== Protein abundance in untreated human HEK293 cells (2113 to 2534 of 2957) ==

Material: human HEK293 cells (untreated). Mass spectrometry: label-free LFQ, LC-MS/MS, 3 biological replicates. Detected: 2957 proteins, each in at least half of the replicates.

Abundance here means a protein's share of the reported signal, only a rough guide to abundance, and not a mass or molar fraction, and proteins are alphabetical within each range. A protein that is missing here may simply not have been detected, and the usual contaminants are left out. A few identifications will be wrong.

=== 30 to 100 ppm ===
- AAAS
- ACAA2
- ACO1
- ACOX1
- ADD3
- ADNP
- ADPGK
- ADPRS
- AFG3L2
- ALDH5A1
- ALKBH5
- ANAPC1
- ANKHD1
- ANKLE2
- ANXA4
- APOO
- AQR
- ARF6
- ARFGAP1
- ARG2
- ARHGAP17
- ARID1A
- ARID3B
- ARIH1
- ARIH2
- ARMC6
- ASCC3
- ASPSCR1
- ATAD3B
- ATP2B1/ATP2B4
- ATP6V1G1/ATP6V1G2
- ATPAF1
- ATXN2
- AUP1
- BCL2L13
- BCS1L
- BMS1
- BRAT1
- BUD31
- CAB39
- CAMK2B
- CAND2
- CCDC22
- CCDC97
- CCNT1
- CD276
- CDC16
- CDC23
- CDK12
- CDK7
- CDK9
- CDKAL1
- CDS2
- CEP170
- CFAP20
- CHAF1A
- CHD1L
- CHID1
- CLASP2
- CLPTM1L
- CMBL
- CMSS1
- CMTR1
- CNN2
- CNOT10
- COG3
- COX6B1
- COX7A2L
- CPD
- CPVL
- CRNKL1
- CTCF
- CTH
- CTPS2
- CTR9
- CUL5
- CWF19L1
- CYFIP2
- DCAF1
- DCK
- DCTN4
- DCUN1D5
- DDI2
- DDX10
- DDX49
- DERL1
- DHX38
- DHX57
- DNAAF10
- DNAJC13
- DNAJC5
- DNPEP
- DUSP9
- DYNC1LI2
- DYNLT1
- ECHDC1
- ECSIT
- EFHD2
- EIF2D
- ENO2
- ENY2
- EPN1
- ERC1
- ERCC6L
- EXOC2
- EXOC8
- F11R
- FADD
- FAIM
- FANCM
- FAR1
- FECH
- FKBP8
- FLAD1
- FLYWCH2
- FNTA
- FNTB
- FOXC1
- FOXK1
- GAK
- GCLM
- GEMIN2
- GEMIN6
- GET4
- GFUS
- GGA1
- GGA2
- GINS3
- GLDC
- GLYR1
- GMDS
- GMPR2
- GNA11/GNA14
- GNAI1
- GNL1
- GNPAT
- GNS
- GOLPH3L
- GPD2
- GPHN
- GSN
- GSTZ1
- GTF3C3
- H0YC42 (Tumor protein D52)
- HAUS6
- HDDC3
- HEXIM1
- HIBCH
- HIKESHI
- HINT3
- HMOX1
- HOOK1
- HOOK3
- HPF1
- IGF2BP2
- IGF2R
- ILK
- INTS1
- INTS7
- IQGAP2
- IRF2BP1
- IST1
- IVD
- JUP
- KDM3B
- KIF2C
- KIF4A
- KRI1
- L2HGDH
- LACTB2
- LEMD3
- LIG3
- LPCAT1
- LRBA
- LSM1
- LTN1
- LYPLAL1
- LYRM7
- M0QYT0 (RRM domain-containing protein)
- MACROD1
- MAP1B
- MAP4K4
- MAP7D1
- MAP7D3
- MED15
- MED23
- MEN1
- METTL2A
- MGME1
- MIA3
- MIPEP
- MIS18A
- MMAB
- MMTAG2
- MOB4
- MORF4L2
- MOV10
- MPHOSPH10
- MRPL10
- MRPL13
- MRPL19
- MRPL22
- MRPL28
- MRPL38
- MRPL53
- MRPS14
- MRPS25
- MRPS5
- MSH3
- MSI2
- MT-ND1
- MT-ND5
- MTA1
- MTCH1
- MTR
- MVD
- MYEF2
- MYO1A
- MYO1C
- MYO6
- NADK2
- NCAPG2
- NCBP3
- NDRG1
- NDRG2
- NDUFA11
- NDUFAF3
- NDUFS8
- NELFB
- NIPSNAP3A
- NIT1
- NME3
- NME7
- NOL11
- NPC2
- NPTN
- NSA2
- NT5C2
- NT5DC2
- NUBP2
- NUDCD3
- NUDT16
- NUDT19
- NUP188
- NUP58
- NUP62
- OCIAD1
- OCRL
- OGDH
- OGFR
- OPA1
- ORC2
- ORC5
- OXSM
- PAF1
- PAK4
- PAWR
- PBDC1
- PBK
- PC
- PDXP
- PEF1
- PEX19
- PHAX
- PHF5A
- PIGT
- PIP4K2C
- PIR
- PITHD1
- PITPNA
- PKN1
- PLD3
- PLK1
- PLPBP
- POGZ
- POLD3
- POLR1A
- POLR3A
- POLR3C
- POLRMT
- PPIE
- PPIL3
- PPP1R10
- PPP3CA
- PPP4R3A
- PPP6R1
- PPT2
- PRC1
- PRCC
- PRIM1
- PRIM2
- PRKAA2
- PRKAG1
- PRPF38A
- PRRC2B
- PRXL2A
- PTBP3
- PTPN1
- PTPN23
- PYM1
- QNG1
- RANBP9
- RBFOX2
- RBM12B
- RBM17
- RBM28
- RBM33
- RBM42
- RCC1L
- RCN2
- RCOR1
- REPS1
- RFC1
- RFK
- RHOG
- RIC8A
- RIMOC1
- RIOK2
- RPL7L1
- RPP40
- RPRD2
- RRAS2/RRAS
- RRS1
- SARS2
- SCARB2
- SCCPDH
- SDAD1
- SDHC
- SEC24A
- SENP3
- SEPTIN6
- SF3B6
- SFXN4
- SH3BGRL
- SHMT1
- SIGMAR1
- SKIC3
- SLC12A2
- SLC25A24
- SLC2A1
- SLC35E1
- SLC39A14
- SLC7A1/SLC7A2
- SLX9
- SMAP1
- SMARCAD1
- SMARCC2
- SMCHD1
- SMS
- SNAP29
- SNAPIN
- SNX9
- SPC24
- SPEN
- SQLE
- SRC
- SREK1
- SRSF4
- STRN4
- STX18
- STXBP3
- SUMF2
- SUPV3L1
- TAB1
- TAMM41
- TBC1D13
- TBC1D4
- TBL1XR1/TBL1X
- TELO2
- TES
- TEX10
- TEX264
- TFB1M
- THUMPD3
- TIA1
- TIMM13
- TM9SF2
- TM9SF4
- TMED5
- TMEM214
- TMX2
- TNKS1BP1
- TNPO2
- TOLLIP
- TOMM7
- TOX4
- TPRKB
- TRIP12
- TRMT1
- TSC2
- TSPO
- TST
- UBA5
- UBE4A
- UBL4A
- UBR5
- UBXN4
- UGDH
- UQCRB
- USP24
- USP48
- UTP18
- UTP3
- UTRN
- VAC14
- VAMP7
- VPS25
- VPS45
- WBP2
- WDR26
- WDR33
- WDR36
- WDR48
- WRNIP1
- XPNPEP3
- XRCC1
- YTHDC1
- YY1
- ZFP91
- ZMPSTE24
- ZNF598
- ZNF638